Heat shock 70 kDa protein 14 (VIT_09s0002g04680), Vitis vinifera

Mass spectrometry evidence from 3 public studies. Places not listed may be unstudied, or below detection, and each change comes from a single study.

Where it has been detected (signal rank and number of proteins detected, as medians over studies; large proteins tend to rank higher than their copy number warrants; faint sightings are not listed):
• berry mesocarp; rank 150 of 1400 (1 study)
• berry skin (Vitis vinifera with Vitis berlandieri with Vitis riparia); rank 150 of 1000 (1 study)
• berry skin; rank 160 of 1000 (1 study)
• berry skin (Vitis vinifera with Vitis labrusca); rank 190 of 820 (1 study)
• leaf (Vitis vinifera with Grapevine red blotch virus); rank 500 of 3000 (1 study)
• young leaf (Vitis vinifera with Grapevine red blotch virus); rank 480 of 2400 (1 study)
• young leaf; rank 490 of 2400 (1 study)
• leaf petiole (Vitis vinifera with Grapevine red blotch virus); rank 690 of 4000 (1 study)
• leaf; rank 620 of 2900 (1 study)
• leaf petiole; rank 860 of 3900 (1 study)

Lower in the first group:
• post-veraison vs pre-veraison — berry mesocarp of Niagara Rosada grapevine — 2× (n=3)
• post-veraison vs veraison — berry mesocarp of Niagara Rosada grapevine — 1.7× (n=3)